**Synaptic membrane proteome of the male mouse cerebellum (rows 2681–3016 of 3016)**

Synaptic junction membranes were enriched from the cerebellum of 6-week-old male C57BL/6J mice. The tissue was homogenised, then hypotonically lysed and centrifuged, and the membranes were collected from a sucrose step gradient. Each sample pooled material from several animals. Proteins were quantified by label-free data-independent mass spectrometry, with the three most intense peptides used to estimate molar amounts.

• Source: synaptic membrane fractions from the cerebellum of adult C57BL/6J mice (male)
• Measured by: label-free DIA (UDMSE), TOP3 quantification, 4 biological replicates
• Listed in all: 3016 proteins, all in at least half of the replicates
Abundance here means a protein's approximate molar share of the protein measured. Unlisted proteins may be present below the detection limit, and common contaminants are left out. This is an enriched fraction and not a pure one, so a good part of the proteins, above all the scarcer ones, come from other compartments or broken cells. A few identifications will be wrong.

rank	gene	protein_name	share (ppm)	known_location
2681	Cdk18	Cyclin-dependent kinase 18	33	
2682	Bcl9l	B-cell CLL/lymphoma 9-like protein	33	nucleus
2683	Comtd1	Catechol O-methyltransferase domain-containing protein 1	33	membrane
2684	Mtif2	Translation initiation factor IF-2, mitochondrial	33	mitochondrion
2685	Nfib	Nuclear factor 1 B-type	33	nucleus
2686	Rgs9	Regulator of G-protein signaling 9	33	membrane
2687	Srrt	Serrate RNA effector molecule homolog	33	nucleus and nucleoplasm
2688	Scamp5	Secretory carrier-associated membrane protein 5	33	cell membrane and Golgi
2689	Ilvbl	2-hydroxyacyl-CoA lyase 2	33	endoplasmic reticulum
2690	Dapk1	Death-associated protein kinase 1	33	
2691	Atp8a2	Phospholipid-transporting ATPase IB	33	membrane and Golgi
2692	Myo1c	Unconventional myosin-Ic	33	cytoplasm and nucleus
2693	Adgrb1	Adhesion G protein-coupled receptor B1	33	cell membrane and cell projection
2694	Synpo	Synaptopodin	33	cytoplasm and cytoskeleton
2695	Dnmt1	DNA (cytosine-5)-methyltransferase 1	33	nucleus and cytoplasm
2696	Kcnab1	Voltage-gated potassium channel subunit beta-1	33	cytoplasm and membrane
2697	Grm7	Metabotropic glutamate receptor 7	33	cell membrane
2698	Cpne5	Copine-5	32	perikaryon and cell projection
2699	Galnt5	Polypeptide N-acetylgalactosaminyltransferase 5	32	Golgi
2700	Folh1	Glutamate carboxypeptidase 2	32	cell membrane
2701	Arhgef2	Rho guanine nucleotide exchange factor 2	32	cytoplasm and cytoskeleton
2702	Mrpl11	Large ribosomal subunit protein uL11m	32	mitochondrion
2703	Fn3k	Fructosamine-3-kinase	32	
2704	Prkg1	cGMP-dependent protein kinase 1	32	cytoplasm
2705	Mcf2l	Guanine nucleotide exchange factor DBS	32	cytoplasm and cell membrane
2706	Srr	Serine racemase	32	
2707	Eci3	Enoyl-CoA delta isomerase 3, peroxisomal	32	peroxisome
2708	Kat2b	Histone acetyltransferase KAT2B	32	nucleus and cytoplasm
2709	Cacnb3	Voltage-dependent L-type calcium channel subunit beta-3	32	cytoplasm
2710	Mars2	Methionine--tRNA ligase, mitochondrial	32	mitochondrion
2711	Nsdhl	Sterol-4-alpha-carboxylate 3-dehydrogenase, decarboxylating	32	endoplasmic reticulum and lipid droplet
2712	Apbb1	Amyloid beta precursor protein binding family B member 1	32	cell membrane and cytoplasm
2713	Elmod1	ELMO domain-containing protein 1	32	
2714	Adcy6	Adenylate cyclase type 6	32	cell membrane and cell projection
2715	Myo7b	Unconventional myosin-VIIb	32	cytoplasm and cytoskeleton
2716	Fam171b	Protein FAM171B	32	cytoplasmic granule and membrane
2717	Rplp2	Large ribosomal subunit protein P2	32	
2718	Dhdh	Trans-1,2-dihydrobenzene-1,2-diol dehydrogenase	31	
2719	Ppp6r1	Serine/threonine-protein phosphatase 6 regulatory subunit 1	31	cytoplasm
2720	Sorcs3	VPS10 domain-containing receptor SorCS3	31	cell membrane and synaptic cell membrane
2721	Ddx46	Probable ATP-dependent RNA helicase DDX46	31	nucleus and cajal body
2722	Apc	Adenomatous polyposis coli protein	31	cell junction and adherens junction
2723	Kif3b	Kinesin-like protein KIF3B	31	cytoplasm and cytoskeleton
2724	Ppp6r2	Serine/threonine-protein phosphatase 6 regulatory subunit 2	31	cytoplasm
2725	Rasal3	RAS protein activator like-3	31	cytoplasm and cell cortex
2726	Gnat1	Guanine nucleotide-binding protein G(t) subunit alpha-1	31	cell projection and cilium
2727	Sh3kbp1	SH3 domain-containing kinase-binding protein 1	31	cytoplasm and cytoskeleton
2728	Abl2	Tyrosine-protein kinase ABL2	31	cytoplasm and cytoskeleton
2729	Pdcd6	Programmed cell death protein 6	31	endoplasmic reticulum and cytoplasmic vesicle
2730	Cacna1b	Voltage-dependent N-type calcium channel subunit alpha-1B	31	membrane
2731	Eci2	Enoyl-CoA delta isomerase 2	31	mitochondrion and peroxisome
2732	Nsmf	NMDA receptor synaptonuclear signaling and neuronal migration factor	31	nucleus and cytoplasm
2733	Rab3d	Ras-related protein Rab-3D	31	cell membrane
2734	Wnk2	Serine/threonine-protein kinase WNK2	31	cytoplasm and cell membrane
2735	Map3k4	Mitogen-activated protein kinase kinase kinase 4	31	cytoplasm and perinuclear region
2736	Pars2	Probable proline--tRNA ligase, mitochondrial	31	mitochondrion
2737	Ankrd63	Ankyrin repeat domain-containing protein 63	31	
2738	Ildr2	Immunoglobulin-like domain-containing receptor 2	31	endoplasmic reticulum and cell junction
2739	Mtrex	Exosome RNA helicase MTR4	31	nucleus and nucleoplasm
2740	Golph3	Golgi phosphoprotein 3	31	Golgi and mitochondrion
2741	Copg1	Coatomer subunit gamma-1	31	cytoplasm and cytosol
2742	Rab15	Ras-related protein Rab-15	31	cell membrane
2743	Abca13	ATP-binding cassette sub-family A member 13	31	cytoplasmic vesicle membrane
2744	Suox	Sulfite oxidase, mitochondrial	30	mitochondrion
2745	Xkr4	XK-related protein 4	30	cell membrane
2746	Rad50	DNA repair protein RAD50	30	nucleus and chromosome
2747	Cdh6	Cadherin-6	30	cell membrane
2748	Pgap1	GPI inositol-deacylase	30	endoplasmic reticulum
2749	Apba2	Amyloid-beta A4 precursor protein-binding family A member 2	30	
2750	Nln	Neurolysin, mitochondrial	30	mitochondrion and cytoplasm
2751	Cntn4	Contactin-4	30	cell membrane and secreted
2752	Arf2	ADP-ribosylation factor 2	30	Golgi
2753	Anxa11	Annexin A11	30	cytoplasm and melanosome
2754	Shisa9	Protein shisa-9	30	cell projection and dendritic spine membrane
2755	Phospho1	Phosphoethanolamine/phosphocholine phosphatase	30	extracellular vesicle
2756	Actbl2	Beta-actin-like protein 2	30	cytoplasm and cytoskeleton
2757	Sar1b	Small COPII coat GTPase SAR1B	30	endoplasmic reticulum and Golgi
2758	Ankmy2	Ankyrin repeat and MYND domain-containing protein 2	30	cell projection and cilium
2759	Adpgk	ADP-dependent glucokinase	30	secreted
2760	Lingo1	Leucine-rich repeat and immunoglobulin-like domain-containing nogo receptor-interacting protein 1	30	cell membrane
2761	Rictor	Rapamycin-insensitive companion of mTOR	30	cell membrane and endoplasmic reticulum
2762	Cbx5	Chromobox protein homolog 5	29	nucleus and chromosome
2763	Sh3glb1	Endophilin-B1	29	cytoplasm and Golgi
2764	Exph5	Exophilin-5	29	
2765	Znfx1	NFX1-type zinc finger-containing protein 1	29	mitochondrion and cytoplasm
2766	Spag9	C-Jun-amino-terminal kinase-interacting protein 4	29	cytoplasm and perinuclear region
2767	Kcnq2	Potassium voltage-gated channel subfamily KQT member 2	29	cell membrane
2768	Sec63	Translocation protein SEC63 homolog	29	endoplasmic reticulum
2769	Hmcn2	Hemicentin-2	29	secreted and extracellular space
2770	Exd2	Exonuclease 3'-5' domain-containing protein 2	29	mitochondrion and nucleus
2771	Gna12	Guanine nucleotide-binding protein subunit alpha-12	29	cell membrane and lateral cell membrane
2772	Cyp2s1	Cytochrome P450 2S1	29	endoplasmic reticulum and microsome membrane
2773	Cul5	Cullin-5	29	nucleus
2774	Csmd3	CUB and sushi domain-containing protein 3	29	cell membrane
2775	Ccdc88b	Coiled-coil domain-containing protein 88B	29	membrane and cytoplasm
2776	Cep162	Centrosomal protein of 162 kDa	29	cytoplasm and cytoskeleton
2777	Tmod3	Tropomodulin-3	29	cytoplasm and cytoskeleton
2778	Plcg1	1-phosphatidylinositol 4,5-bisphosphate phosphodiesterase gamma-1	29	cell projection and lamellipodium
2779	Iqgap1	Ras GTPase-activating-like protein IQGAP1	29	cell membrane and nucleus
2780	Dock1	Dedicator of cytokinesis protein 1	29	cytoplasm and membrane
2781	Nat14	Probable N-acetyltransferase 14	29	membrane
2782	Kif1b	Kinesin-like protein KIF1B	29	cytoplasm and cytoskeleton
2783	Btbd8	BTB/POZ domain-containing protein 8	29	cell projection and axon
2784	Krt19	Keratin, type I cytoskeletal 19	29	
2785	Gprin3	G protein-regulated inducer of neurite outgrowth 3	29	
2786	Brwd1	Bromodomain and WD repeat-containing protein 1	29	cytoplasm and nucleus
2787	Tbc1d4	TBC1 domain family member 4	28	cytoplasm
2788	Smarca4	SWI/SNF-related matrix-associated actin-dependent regulator of chromatin subfamily A member 4	28	nucleus
2789	Slc25a19	Mitochondrial thiamine pyrophosphate carrier	28	mitochondrion
2790	Cmpk2	UMP-CMP kinase 2, mitochondrial	28	mitochondrion
2791	Arl15	ADP-ribosylation factor-like protein 15	28	
2792	Camk1d	Calcium/calmodulin-dependent protein kinase type 1D	28	cytoplasm and nucleus
2793	Pnpt1	Polyribonucleotide nucleotidyltransferase 1, mitochondrial	28	cytoplasm and mitochondrion
2794	Gng10	Guanine nucleotide-binding protein G(I)/G(S)/G(O) subunit gamma-10	28	cell membrane
2795	Emc7	Endoplasmic reticulum membrane protein complex subunit 7	28	endoplasmic reticulum
2796	Eif3a	Eukaryotic translation initiation factor 3 subunit A	28	cytoplasm and cytoskeleton
2797	Trip12	E3 ubiquitin-protein ligase TRIP12	28	nucleus and nucleoplasm
2798	Mtus2	Microtubule-associated tumor suppressor candidate 2 homolog	27	cytoplasm and cytoskeleton
2799	Dnajb6	DnaJ homolog subfamily B member 6	27	cytoplasm and perinuclear region
2800	Itgad	Integrin alpha-D	27	membrane
2801	Abca2	ATP-binding cassette sub-family A member 2	27	endosome membrane and lysosome
2802	Lrfn1	Leucine-rich repeat and fibronectin type III domain-containing protein 1	27	membrane and synapse
2803	Pnpla8	Calcium-independent phospholipase A2-gamma	27	endoplasmic reticulum and mitochondrion
2804	Spryd4	SPRY domain-containing protein 4	27	
2805	Ash1l	Histone-lysine N-methyltransferase ASH1L	27	nucleus and cell junction
2806	Arfgef1	Brefeldin A-inhibited guanine nucleotide-exchange protein 1	27	cytoplasm and perinuclear region
2807	Pak5	Serine/threonine-protein kinase PAK 5	27	mitochondrion and cytoplasm
2808	Dmxl1	DmX-like protein 1	27	
2809	Ube3c	Ubiquitin-protein ligase E3C	27	
2810	Kif16b	Kinesin-like protein KIF16B	27	cytoplasm and cytoskeleton
2811	Mrpl9	Large ribosomal subunit protein bL9m	26	mitochondrion
2812	Mrtfb	Myocardin-related transcription factor B	26	nucleus
2813	Rprd2	Regulation of nuclear pre-mRNA domain-containing protein 2	26	
2814	Ppp2r5a	Serine/threonine-protein phosphatase 2A 56 kDa regulatory subunit alpha isoform	26	cytoplasm and nucleus
2815	Mlip	Muscular LMNA-interacting protein	26	nucleus and pml body
2816	Gigyf2	GRB10-interacting GYF protein 2	26	
2817	Luc7l	Putative RNA-binding protein Luc7-like 1	26	
2818	Psmb5	Proteasome subunit beta type-5	26	cytoplasm and nucleus
2819	Pgs1	CDP-diacylglycerol--glycerol-3-phosphate 3-phosphatidyltransferase, mitochondrial	26	mitochondrion
2820	Hspg2	Basement membrane-specific heparan sulfate proteoglycan core protein	26	secreted and extracellular space
2821	Slc9a1	Sodium/hydrogen exchanger 1	26	cell membrane and basolateral cell membrane
2822	Mrpl21	Large ribosomal subunit protein bL21m	26	mitochondrion
2823	Lrrc40	Leucine-rich repeat-containing protein 40	26	
2824	Pbrm1	Protein polybromo-1	25	nucleus
2825	Ccdc175	Coiled-coil domain-containing protein 175	25	
2826	Mrpl28	Large ribosomal subunit protein bL28m	25	mitochondrion
2827	Kif7	Kinesin-like protein KIF7	25	cell projection and cilium
2828	Gatm	Glycine amidinotransferase, mitochondrial	25	mitochondrion
2829	Nlrx1	NLR family member X1	25	mitochondrion
2830	Pgm2l1	Glucose 1,6-bisphosphate synthase	25	cytoplasm and cytosol
2831	Gng4	Guanine nucleotide-binding protein G(I)/G(S)/G(O) subunit gamma-4	25	cell membrane
2832	Ptprn	Receptor-type tyrosine-protein phosphatase-like N	25	membrane and cytoplasmic vesicle
2833	Rimbp2	RIMS-binding protein 2	25	cell membrane and synapse
2834	Fam81a	Protein FAM81A	25	postsynaptic density and cytoplasm
2835	Kcnb1	Potassium voltage-gated channel subfamily B member 1	25	cell membrane and perikaryon
2836	Nlgn4l	Neuroligin 4-like	25	cell membrane and postsynaptic cell membrane
2837	Gna14	Guanine nucleotide-binding protein subunit alpha-14	24	
2838	Ocrl	Inositol polyphosphate 5-phosphatase OCRL	24	cytoplasmic vesicle and phagosome membrane
2839	Pklr	Pyruvate kinase PKLR	24	
2840	Zfhx3	Zinc finger homeobox protein 3	24	nucleus and cytoplasm
2841	Map3k13	Mitogen-activated protein kinase kinase kinase 13	24	cytoplasm and membrane
2842	Ntrk3	NT-3 growth factor receptor	24	membrane
2843	Kirrel3	Kin of IRRE-like protein 3	24	cell membrane and cell projection
2844	Adgrb2	Adhesion G protein-coupled receptor B2	24	cell membrane and secreted
2845	Stag1	Cohesin subunit SA-1	24	nucleus and chromosome
2846	Gnat2	Guanine nucleotide-binding protein G(t) subunit alpha-2	24	cell projection and cilium
2847	Mb21d2	Nucleotidyltransferase MB21D2	24	
2848	Robo1	Roundabout homolog 1	24	cell membrane and cell projection
2849	Dnajb5	DnaJ homolog subfamily B member 5	24	
2850	Brinp1	BMP/retinoic acid-inducible neural-specific protein 1	24	cytoplasm
2851	Nell2	Protein kinase C-binding protein NELL2	24	secreted
2852	Pitpnm2	Membrane-associated phosphatidylinositol transfer protein 2	24	endomembrane system and cytoplasm
2853	Map1s	Microtubule-associated protein 1S	24	nucleus and cytoplasm
2854	Tp53bp1	TP53-binding protein 1	24	nucleus and chromosome
2855	Padi2	Protein-arginine deiminase type-2	23	cytoplasm
2856	Fbxl16	F-box/LRR-repeat protein 16	23	
2857	Unc80	Protein unc-80 homolog	23	cell membrane and cell projection
2858	Plppr3	Phospholipid phosphatase-related protein type 3	23	membrane
2859	Rabggta	Geranylgeranyl transferase type-2 subunit alpha	23	
2860	Prrc2c	Protein PRRC2C	23	cytoplasm and stress granule
2861	Tmem132a	Transmembrane protein 132A	23	Golgi and endoplasmic reticulum
2862	Septin10	Septin-10	23	cytoplasm and cytoskeleton
2863	Cep135	Centrosomal protein of 135 kDa	23	cytoplasm and cytoskeleton
2864	Pam16	Mitochondrial import inner membrane translocase subunit TIM16	23	mitochondrion
2865	Ttbk1	Tau-tubulin kinase 1	23	cytoplasm
2866	Bnip3l	BCL2/adenovirus E1B 19 kDa protein-interacting protein 3-like	23	nucleus and endoplasmic reticulum
2867	Rheb	GTP-binding protein Rheb	23	endomembrane system and lysosome
2868	Clpb	Mitochondrial disaggregase	23	mitochondrion
2869	Kif2b	Kinesin-like protein KIF2B	23	cytoplasm and cytoskeleton
2870	Osbpl10	Oxysterol-binding protein-related protein 10	23	cytoplasm and cytoskeleton
2871	Mrpl37	Large ribosomal subunit protein mL37	22	mitochondrion
2872	Mcts1	Malignant T-cell-amplified sequence 1	22	cytoplasm
2873	Svil	Supervillin	22	cell membrane and cytoplasm
2874	Mrps31	Small ribosomal subunit protein mS31	22	mitochondrion
2875	Col6a5	Collagen alpha-5(VI) chain	22	secreted and extracellular space
2876	Col6a6	Collagen alpha-6(VI) chain	22	secreted and extracellular space
2877	Cacna1d	Voltage-dependent L-type calcium channel subunit alpha-1D	22	membrane
2878	Flnb	Filamin-B	22	cytoplasm and cell cortex
2879	Gaa	Lysosomal alpha-glucosidase	22	lysosome
2880	Inf2	Inverted formin-2	21	cytoplasm and perinuclear region
2881	Grid1	Glutamate receptor ionotropic, delta-1	21	postsynaptic cell membrane
2882	Plxna2	Plexin-A2	21	cell membrane
2883	Kif21b	Kinesin-like protein KIF21B	21	cytoplasm and cytoskeleton
2884	Lzts3	Leucine zipper putative tumor suppressor 3	21	synapse and postsynaptic density
2885	Tex2	Testis-expressed protein 2	21	endoplasmic reticulum and nucleus
2886	Nav1	Neuron navigator 1	21	cytoplasm and cytoskeleton
2887	Fam210b	Protein FAM210B, mitochondrial	21	mitochondrion
2888	Ralgapb	Ral GTPase-activating protein subunit beta	21	
2889	Cad	Multifunctional protein CAD	21	cytoplasm and nucleus
2890	Aspm	Abnormal spindle-like microcephaly-associated protein homolog	21	cytoplasm and cytoskeleton
2891	Ube2j1	Ubiquitin-conjugating enzyme E2 J1	21	endoplasmic reticulum
2892	Osbpl2	Oxysterol-binding protein-related protein 2	20	cytoplasm and cytosol
2893	Kcnip1	A-type potassium channel modulatory protein KCNIP1	20	cell membrane and cytoplasm
2894	Plxnc1	Plexin-C1	20	membrane
2895	Rgs20	Regulator of G-protein signaling 20	20	membrane and nucleus
2896	Elac2	Zinc phosphodiesterase ELAC protein 2	20	mitochondrion and nucleus
2897	Hmgb2	High mobility group protein B2	20	nucleus and chromosome
2898	Olfm2	Noelin-2	20	secreted and synapse
2899	Ckm	Creatine kinase M-type	20	cytoplasm
2900	Ice1	Little elongation complex subunit 1	20	nucleus and cajal body
2901	Exoc2	Exocyst complex component 2	20	midbody and midbody ring
2902	Iba57	Iron-sulfur cluster assembly factor IBA57, mitochondrial	20	mitochondrion
2903	Elfn2	Protein phosphatase 1 regulatory subunit 29	20	membrane
2904	Dgkb	Diacylglycerol kinase beta	20	postsynaptic cell membrane and cell membrane
2905	Tanc2	Protein TANC2	19	cell projection and dendritic spine
2906	Ythdc2	3'-5' RNA helicase YTHDC2	19	cytoplasm and perinuclear region
2907	Abhd17b	Alpha/beta hydrolase domain-containing protein 17B	19	cell membrane and recycling endosome membrane
2908	Mybbp1a	Myb-binding protein 1A	19	nucleus and nucleolus
2909	Plcl1	Inactive phospholipase C-like protein 1	19	cytoplasm
2910	Ephb3	Ephrin type-B receptor 3	19	cell membrane and cell projection
2911	Tars1	Threonine--tRNA ligase 1, cytoplasmic	19	cytoplasm
2912	Fmn1	Formin-1	19	nucleus and cytoplasm
2913	Hax1	HCLS1-associated protein X-1	19	mitochondrion and endoplasmic reticulum
2914	Hecw2	E3 ubiquitin-protein ligase HECW2	19	cytoplasm and cytoskeleton
2915	Mrpl4	Large ribosomal subunit protein uL4m	19	mitochondrion
2916	Efcab6	EF-hand calcium-binding domain-containing protein 6	19	nucleus and cytoplasm
2917	Maged1	Melanoma-associated antigen D1	18	nucleus and cytoplasm
2918	Gtf3c1	General transcription factor 3C polypeptide 1	18	nucleus
2919	Rab27b	Ras-related protein Rab-27B	18	membrane and late endosome
2920	Mrps25	Small ribosomal subunit protein mS25	18	mitochondrion
2921	Coasy	Bifunctional coenzyme A synthase	17	cytoplasm and mitochondrion
2922	Habp4	Intracellular hyaluronan-binding protein 4	17	nucleus and cytoplasm
2923	Ptprg	Receptor-type tyrosine-protein phosphatase gamma	17	membrane
2924	Il1rapl1	Interleukin-1 receptor accessory protein-like 1	17	cell membrane and cytoplasm
2925	Mrps30	Large ribosomal subunit protein mL65	17	mitochondrion
2926	Rpl26	Large ribosomal subunit protein uL24	17	cytoplasm
2927	Ptges3	Prostaglandin E synthase 3	17	cytoplasm
2928	Ngef	Ephexin-1	17	cytoplasm and membrane
2929	Gfra2	GDNF family receptor alpha-2	17	cell membrane
2930	Ass1	Argininosuccinate synthase	17	cytoplasm and cytosol
2931	Csnk1g1	Casein kinase I isoform gamma-1	17	cytoplasm
2932	C3	Complement C3	17	secreted and cell surface
2933	Klc4	Kinesin light chain 4	17	cytoplasm and cytoskeleton
2934	Pde10a	cAMP and cAMP-inhibited cGMP 3',5'-cyclic phosphodiesterase 10A	17	cytoplasm and cytosol
2935	Rem2	GTP-binding protein REM 2	17	cell membrane
2936	Helz2	3'-5' exoribonuclease HELZ2	16	cytoplasm
2937	Gpt2	Alanine aminotransferase 2	16	
2938	Tbc1d10a	TBC1 domain family member 10A	16	cell projection and microvillus
2939	C1qa	Complement C1q subcomponent subunit A	16	secreted and cell surface
2940	Cox15	Heme A synthase COX15	16	mitochondrion
2941	Pi4k2a	Phosphatidylinositol 4-kinase type 2-alpha	16	Golgi and membrane raft
2942	Tubb1	Tubulin beta-1 chain	16	cytoplasm and cytoskeleton
2943	Epg5	Ectopic P granules protein 5 homolog	16	cytoplasm and perinuclear region
2944	Cpne6	Copine-6	16	cytoplasm and cell membrane
2945	Reep1	Receptor expression-enhancing protein 1	16	membrane and mitochondrion
2946	Mrpl58	Large ribosomal subunit protein mL62	15	mitochondrion
2947	Kif3c	Kinesin-like protein KIF3C	15	cytoplasm and cytoskeleton
2948	Mul1	Mitochondrial ubiquitin ligase activator of NFKB 1	15	mitochondrion and peroxisome
2949	Hck	Tyrosine-protein kinase HCK	15	cytoplasmic vesicle and secretory vesicle
2950	Pik3c2a	Phosphatidylinositol 4-phosphate 3-kinase C2 domain-containing subunit alpha	15	cell membrane and cytoplasmic vesicle
2951	Nwd2	NACHT and WD repeat domain-containing protein 2	15	
2952	Nit1	Deaminated glutathione amidase	14	mitochondrion and cytoplasm
2953	Lypla2	Acyl-protein thioesterase 2	14	cytoplasm
2954	Mrrf	Ribosome-recycling factor, mitochondrial	14	mitochondrion
2955	Cdh11	Cadherin-11	14	cell membrane
2956	Lrrc8b	Volume-regulated anion channel subunit LRRC8B	14	cell membrane and endoplasmic reticulum
2957	Frem2	FRAS1-related extracellular matrix protein 2	14	cell membrane
2958	Tyro3	Tyrosine-protein kinase receptor TYRO3	14	cell membrane
2959	Nisch	Nischarin	13	cell membrane and cytoplasm
2960	Ptk2b	Protein-tyrosine kinase 2-beta	13	cytoplasm and perinuclear region
2961	Pdk1	[Pyruvate dehydrogenase (acetyl-transferring)] kinase isozyme 1, mitochondrial	13	mitochondrion
2962	Ak5	Adenylate kinase isoenzyme 5	13	cytoplasm
2963	Adcy2	Adenylate cyclase type 2	13	membrane and cell membrane
2964	Lyrm4	LYR motif-containing protein 4	13	mitochondrion and nucleus
2965	Kif27	Kinesin-like protein KIF27	12	cytoplasm and cytoskeleton
2966	Angel2	Protein angel homolog 2	12	
2967	Nucb2	Nucleobindin-2	12	cytoplasm and perikaryon
2968	Zfp292	Zinc finger protein 292	12	nucleus
2969	Nek1	Serine/threonine-protein kinase Nek1	12	nucleus and cytoplasm
2970	Robo2	Roundabout homolog 2	12	membrane
2971	Ap3m1	AP-3 complex subunit mu-1	12	Golgi and cytoplasmic vesicle membrane
2972	Mroh2b	Maestro heat-like repeat-containing protein family member 2B	12	cytoplasm and cytoplasmic vesicle
2973	Ephx2	Bifunctional epoxide hydrolase 2	12	cytoplasm and peroxisome
2974	Th	Tyrosine 3-monooxygenase	12	cytoplasm and perinuclear region
2975	Arhgap33	Rho GTPase-activating protein 33	11	cell membrane
2976	Magi1	Membrane-associated guanylate kinase, WW and PDZ domain-containing protein 1	11	cytoplasm and cell membrane
2977	Ide	Insulin-degrading enzyme	11	cytoplasm and cytosol
2978	Diaph2	Protein diaphanous homolog 2	11	
2979	Anxa1	Annexin A1	11	nucleus and cytoplasm
2980	Ppp2r2d	Serine/threonine-protein phosphatase 2A 55 kDa regulatory subunit B delta isoform	11	cytoplasm
2981	Lrrc1	Leucine-rich repeat-containing protein 1	10	cytoplasm and membrane
2982	Sybu	Syntabulin	9.8	Golgi
2983	Serac1	Protein SERAC1	8.9	mitochondrion and endoplasmic reticulum
2984	Nubpl	Iron-sulfur cluster transfer protein NUBPL	8.9	mitochondrion
2985	Nlgn1	Neuroligin-1	8.8	cell membrane and postsynaptic density
2986	Gabra4	Gamma-aminobutyric acid receptor subunit alpha-4	8.7	cell membrane and postsynaptic cell membrane
2987	Zgrf1	5'-3' DNA helicase ZGRF1	8.6	nucleus
2988	Pnpla6	Patatin-like phospholipase domain-containing protein 6	8.3	endoplasmic reticulum
2989	Des	Desmin	8.1	cytoplasm and myofibril
2990	Mrps2	Small ribosomal subunit protein uS2m	7.5	mitochondrion
2991	Dnajc30	DnaJ homolog subfamily C member 30, mitochondrial	7.2	mitochondrion
2992	Ehd2	EH domain-containing protein 2	6.8	cell membrane and membrane
2993	Septin14	Septin-14	6.8	cytoplasm and cytoskeleton
2994	Nt5m	5'(3')-deoxyribonucleotidase, mitochondrial	6.7	mitochondrion
2995	Dhx57	Putative ATP-dependent RNA helicase DHX57	6.6	
2996	Cbr4	3-oxoacyl-[acyl-carrier-protein] reductase	6.4	mitochondrion
2997	Ache	Acetylcholinesterase	6.3	synapse and secreted
2998	Ptpn13	Tyrosine-protein phosphatase non-receptor type 13	6.2	cytoplasm and cytoskeleton
2999	Mavs	Mitochondrial antiviral-signaling protein	6	mitochondrion and peroxisome
3000	Caskin2	Caskin-2	5.9	cytoplasm
3001	Matk	Megakaryocyte-associated tyrosine-protein kinase	5.8	cytoplasm and membrane
3002	Tenm3	Teneurin-3	5.7	cell membrane and cell projection
3003	Hecw1	E3 ubiquitin-protein ligase HECW1	5.6	cytoplasm
3004	Glrx2	Glutaredoxin-2, mitochondrial	5.4	mitochondrion and nucleus
3005	Gstm3	Glutathione S-transferase Mu 3	5.4	cytoplasm
3006	Mtfp1	Mitochondrial fission process protein 1	4.8	mitochondrion
3007	Pde4a	3',5'-cyclic-AMP phosphodiesterase 4A	4.3	cytoplasm and cytosol
3008	Slc7a8	Large neutral amino acids transporter small subunit 2	4.3	cell membrane and basolateral cell membrane
3009	Adgra1	Adhesion G protein-coupled receptor A1	4.3	membrane
3010	Kmt2b	Histone-lysine N-methyltransferase 2B	4.2	nucleus
3011	Cpne4	Copine-4	4.1	
3012	Rasgrp1	RAS guanyl-releasing protein 1	4	cytoplasm and cytosol
3013	Hbb-y	Hemoglobin subunit epsilon-Y2	3.9	
3014	Cacnb2	Voltage-dependent L-type calcium channel subunit beta-2	2.5	cell membrane and sarcolemma
3015	Cpne8	Copine-8	2.4	
3016	Krt8	Keratin, type II cytoskeletal 8	2.4	cytoplasm and nucleus